== Mytilus galloprovincialis Large subunit ribosomal protein L3e (MGAL_10B086701) [A0A8B6D622] ==

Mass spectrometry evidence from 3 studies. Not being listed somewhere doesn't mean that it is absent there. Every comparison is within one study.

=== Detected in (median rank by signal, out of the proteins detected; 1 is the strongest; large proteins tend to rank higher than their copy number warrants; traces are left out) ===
• hemocytes — no. 240 of 1100 (1 study)
• gill — no. 470 of 3600 (1 study)
• oocytes — no. 540 of 2700 (1 study)